# IFT140 V108M versus wild-type IFT140 interactome in human HEK293 cells

IFT140 is a subunit of intraflagellar transport complex A (IFT-A), which is needed for retrograde transport in cilia. Missense changes in IFT140 are associated with ciliopathies. Strep/Flag-tagged IFT140 carrying the V108M substitution, located in the N-terminal WD40 region, and tagged wild-type IFT140 were each stably expressed in HEK293 cells and purified on Strep-Tactin beads. The two purifications were compared to see which partners the variant binds more or less.

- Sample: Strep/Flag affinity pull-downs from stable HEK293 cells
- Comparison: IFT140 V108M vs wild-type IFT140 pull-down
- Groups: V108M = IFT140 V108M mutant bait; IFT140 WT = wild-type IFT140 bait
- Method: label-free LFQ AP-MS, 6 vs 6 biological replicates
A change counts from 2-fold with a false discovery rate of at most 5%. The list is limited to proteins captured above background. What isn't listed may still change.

Of 3262 proteins tested, none was higher and 4 lower in “V108M” than in “IFT140 WT”.

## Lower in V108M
symbol	factor	consistent_replicates
WDR19	7.8x	6/6
IFT122	7.6x	6/6
WDR35	7.5x	6/6
TTC21B	6.6x	6/6

Four other IFT-A subunits (WDR19, IFT122, WDR35 and TTC21B) are recovered several-fold less with the V108M bait, while the bait itself is recovered at a broadly similar level. This points to weaker assembly with IFT-A rather than loss of the bait.